**Bordetella pertussis sspA, Stringent starvation protein A**

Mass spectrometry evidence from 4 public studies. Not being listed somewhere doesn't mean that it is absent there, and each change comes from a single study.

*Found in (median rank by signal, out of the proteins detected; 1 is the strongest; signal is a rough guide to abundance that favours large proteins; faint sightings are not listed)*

- cultured cells	rank 64 of 1500 (4 studies, 41 to 120)

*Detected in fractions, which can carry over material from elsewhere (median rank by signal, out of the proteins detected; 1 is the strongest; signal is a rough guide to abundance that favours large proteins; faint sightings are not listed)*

- cultured cells, culture medium	rank 66 of 710 (1 study)

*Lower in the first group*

- JN1 rplN 5'-UTR mutant vs wild type — TCA-precipitated culture supernatant of Bordetella pertussis Tohama I grown in Stainer-Scholte medium — 1.8x (n=3)